Title: Adgrg1 Adhesion G-protein coupled receptor G1 in Mus musculus

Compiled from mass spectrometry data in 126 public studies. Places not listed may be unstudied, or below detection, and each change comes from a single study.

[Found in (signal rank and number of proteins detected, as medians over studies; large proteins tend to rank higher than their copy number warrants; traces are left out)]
mIMCD3 cells [rank 960 of 5400 (1 study)]
orthotopic ovarian tumor [rank 420 of 930 (1 study)]
ascites [rank 600 of 1500 (2 studies, 500 to 690)]
MII oocytes [rank 1200 of 5200 (2 studies, 1000 to 1400)]
late 1-cell embryo [rank 1400 of 5200 (2 studies, 1200 to 1700)]
spinal cord stem cell cultures [rank 2000 of 7700 (1 study)]
hematopoietic stem cells [rank 910 of 1500 (3 studies, 740 to 920)]
late 2-cell embryo [rank 1800 of 5200 (2 studies)]
urine [rank 1200 of 2000 (1 study)]
neural stem cells [rank 2100 of 6500 (2 studies, 2000 to 2300)]
podocytes [rank 2300 of 7400 (1 study)]
full-grown oocytes [rank 1800 of 4200 (1 study)]
hematopoietic progenitor cells [rank 2300 of 6600 (1 study)]
blood progenitor cells [rank 2700 of 8300 (1 study)]
kidney tubules [rank 2300 of 6100 (2 studies, 2200 to 2500)]
cerebrospinal fluid [rank 1300 of 1900 (1 study)]
hypothalamus [rank 2500 of 6300 (5 studies, 2100 to 2600)]
cortex [rank 2600 of 6700 (1 study)]
neuroblastoma tumor [rank 2900 of 8200 (2 studies, 2300 to 3500)]
saliva [rank 1700 of 2700 (1 study)]
glomerulus [rank 2600 of 6100 (3 studies, 2200 to 3000)]
astrocytes [rank 2600 of 6200 (1 study)]
Ba/F3 cells [rank 2400 of 5300 (2 studies, 1700 to 3100)]
pancreatic islets [rank 3100 of 8500 (2 studies, 2200 to 4100)]
hippocampal neurons [rank 3000 of 7300 (2 studies, 2900 to 3200)]
preMegE bone marrow progenitors [rank 2300 of 4200 (1 study)]
embryonic cerebral cortex [rank 2800 of 6200 (2 studies, 2700 to 2800)]
spinal cord neural stem cells [rank 2600 of 5400 (1 study)]
oocytes [rank 2200 of 3700 (3 studies, 1300 to 2700)]
kidney medullary cells [rank 2400 of 4200 (1 study)]
fetal liver HSPCs [rank 2300 of 3800 (1 study)]
Hoxb8 progenitor cells [rank 2700 of 4800 (1 study)]
cortical neurons [rank 3200 of 6500 (2 studies, 2800 to 3500)]
kidney glomerulus [rank 3800 of 8800 (1 study)]
intestinal organoids [rank 2800 of 4600 (1 study)]
dorsal root ganglion [rank 3600 of 7600 (2 studies, 2300 to 5000)]
testis [rank 3900 of 8600 (1 study)]
brainstem [rank 3000 of 5000 (2 studies, 2100 to 4000)]
kidney [rank 3400 of 6000 (13 studies, middle half 2900 to 4300)]
hippocampus [rank 3600 of 6800 (10 studies, middle half 3000 to 4000)]
bone marrow pro/pre-B cells [rank 2900 of 4200 (1 study)]
cerebellum [rank 3300 of 5500 (1 study)]
thalamus [rank 4300 of 8800 (1 study)]
brain [rank 3900 of 7500 (12 studies, middle half 3600 to 4500)]
cerebral cortex [rank 3800 of 6900 (4 studies, 3300 to 5100)]
embryo head [rank 4100 of 7400 (1 study)]
bone marrow inflammatory monocytes [rank 4000 of 6700 (1 study)]
forebrain [rank 4300 of 7600 (1 study)]
small cell lung cancer cells [rank 3800 of 5700 (1 study)]
mini-oocytes [rank 3900 of 6000 (1 study)]
primary neurons [rank 4800 of 9200 (1 study)]
B16-F10 cells [rank 4400 of 7400 (1 study)]
striatum [rank 4400 of 7200 (4 studies, 4000 to 5500)]
femur [rank 4100 of 6200 (1 study)]
forearm bone [rank 4200 of 6400 (1 study)]
microglia [rank 4300 of 6700 (6 studies, 2700 to 5900)]
ovary [rank 4800 of 7900 (1 study)]
spleen [rank 5100 of 8300 (2 studies, 4700 to 5400)]
glomeruli [rank 6100 of 9700 (1 study)]
liver [rank 7000 of 11000 (1 study)]

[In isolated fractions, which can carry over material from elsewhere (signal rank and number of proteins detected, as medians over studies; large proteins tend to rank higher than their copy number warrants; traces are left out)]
B16-F1R2 cells, extracellular vesicles [rank 27 of 1500 (1 study)]
B16-F1 cells, extracellular vesicles [rank 54 of 1500 (1 study)]
B16-F10 cells, extracellular vesicles [rank 61 of 1400 (2 studies, 55 to 67)]
M1 myeloid leukemia cells, cell surface [rank 150 of 990 (1 study)]
small intestinal epithelial cells, membranes [rank 990 of 6400 (1 study)]
bone marrow, membranes [rank 1700 of 8500 (1 study)]

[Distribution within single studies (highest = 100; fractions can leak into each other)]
lung 100
MII oocytes 100, late 1-cell embryo 81, late 2-cell embryo 71, 4-cell embryo 58, down to blastocyst 24
brain 100, kidney 94, liver 41
fractions of neural stem cells: nucleus 100, whole 74, cytosol 43

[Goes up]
membrane fraction of bone marrow cells from INR leukemic mice cultured ex vivo | methyl beta-cyclodextrin (24 h) vs vehicle | 1.7× (n=3)
mouse embryonic fibroblasts and early iPSC colonies during reprogramming with Yamanaka factors | day 3 vs day 0 of reprogramming, wild-type | quantified only in WT day 3 (n=3)
mouse embryonic fibroblasts and early iPSC colonies during reprogramming with Yamanaka factors | day 3 vs day 0 of reprogramming, CYLD-deficient | quantified only in KO day 3 (n=3)
cultured primary mouse mast cells | IL-4 vs untreated | 1.9× (n=4)
cultured primary mouse mast cells | IgE and IL-4 vs untreated | 1.8× (n=4)
cultured primary mouse mast cells | IL-4 and IL-33 vs untreated | 3.7× (n=4)
cultured primary mouse mast cells | IgE, IL-4 and IL-33 vs untreated | 3× (n=4)
mouse embryonic fibroblast (MEF) cells | osmotic stress (sucrose 450 mosm/L, 24 h) vs control medium, both mock transfected | 8.6× (n=5)
mouse embryonic fibroblast (MEF) cells | osmotic stress (sucrose 450 mosm/L, 24 h) vs control medium, both Bpgm knockdown | 6.7× (n=5)
oocytes isolated from mouse ovaries | postnatal day 15 vs day 10 | 3.3× (n=6)
murine T cells | hypoxia vs normoxia, wild type | quantified only in WT hypoxia (n=4)

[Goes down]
brain of C57BL/6J mice | 4 weeks vs 1 week of age | 1.7× (n=9)
EpCAM+ colonic epithelial cells sorted from distal colon of C57BL/6 mice | C. rodentium-attached vs non-attached cells, CRM12 infection at 6 dpi | 1.4× (n=3)
neutrophils differentiated from mouse Hoxb8 cells for 4 days vs mouse Hoxb8 cell-derived progenitors, before differentiation | day 4 neutrophils vs day 0 progenitors, control cells | quantified only in d0 control (n=3)
mini-gut organoids grown from mouse Lgr5+ intestinal stem cells in Matrigel | differentiated enterocyte-like state (Wnt inhibition with IWP-2) vs crypt-like state (Wnt stimulation with CHIR99021) | 1.6× (n=3)
mini-gut organoids grown in Matrigel from mouse Lgr5+ intestinal stem cells | differentiated (Wnt inhibition, IWP-2) vs crypt-like (Wnt stimulation, CHIR99021) | 1.6× (n=3)
kidney of adult mice | unilateral ureteral obstruction vs sham operation | 2.7× (n=5)
CD11b-positive microglia isolated from cerebrum of mice | APP NL-G-F knock-in vs wild type, 12 months old | 1.8× (n=3)
mouse MIN6 pancreatic beta-cells | Tmed6 knockdown vs control | 1.5× (n=4)
oocyte-like cells (mini-oocytes) induced in culture from mouse embryonic stem cells vs fully grown oocytes collected from ovaries of mice | 4F mini-oocytes (day 21) vs in vivo fully grown oocytes | 5× (n=3)
oocyte-like cells (mini-oocytes) induced in culture from mouse embryonic stem cells vs fully grown oocytes collected from ovaries of mice | 8F mini-oocytes (day 21) vs in vivo fully grown oocytes | 4.9× (n=3)
oocytes isolated from mouse ovaries | postnatal day 5 vs day 2 | 2.8× (n=6)
back skin of adult mice | imiquimod with vehicle gel vs vehicle gel only | 1.7× (n=6)
spleen of C57BL/6J mice | 4 weeks vs 1 week of age | 2.4× (n=10)

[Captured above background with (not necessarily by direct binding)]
biotinylated proteins captured from hippocampal CA1 pyramidal neurons of mice | PSD95 intrabody-TurboID vs control TurboID, AppNL-G-F mice, 1 month | 2.6× (n=4)

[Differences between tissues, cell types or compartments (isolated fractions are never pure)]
Mus musculus | brain capillary fraction vs whole brain lysate | 1.8× lower (n=4)
Mus musculus | dorsal spinal cord vs dorsal root ganglia | 1.9× higher (n=6)
Mus musculus nuclear extract | kidney vs liver, ZT4 | quantified only in Kidney ZT4 (n=3)
Mus musculus nuclear extract | kidney vs liver, ZT7 | quantified only in Kidney ZT7 (n=3)
Mus musculus | liver vs brain | 2.5× lower (n=2)
Mus musculus | lung vs kidney | quantified only in lung (n=3)
Mus musculus membranes | lung vs liver | 26× lower (n=3)
mouse neural stem cells | nucleus vs cytosol | 2.3× higher (n=4)
Mus musculus | preCFU-E vs preMegE, both wild type | 3.2× lower (n=3)

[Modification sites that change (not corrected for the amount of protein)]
S664 phosphorylation (Q8K209): mouse Ba/F3 pro-B cells expressing JAK2 | JAK2 V617F vs wild-type JAK2, both untreated | 2× higher (n=4)
S670 phosphorylation (Q8K209): hippocampus of adult male C57BL/6N mice | pilocarpine-induced status epilepticus vs mock treatment, both 24 h after, diazepam given to both | 1.4× higher (n=4)
S681 phosphorylation (Q8K209): mouse Ba/F3 pro-B cells expressing JAK2 | JAK2 V617F vs wild-type JAK2, both untreated | 2.6× higher (n=4)
S683 phosphorylation (Q8K209): mouse Ba/F3 pro-B cells expressing JAK2 | JAK2 V617F vs wild-type JAK2, both untreated | 4.4× higher (n=4)
S684 phosphorylation (Q8K209): mouse Ba/F3 pro-B cells expressing JAK2 | JAK2 V617F vs wild-type JAK2, both untreated | 2.7× higher (n=4)
S685 phosphorylation (Q8K209): mouse Ba/F3 pro-B cells expressing JAK2 | JAK2 V617F vs wild-type JAK2, both untreated | 2.5× higher (n=4)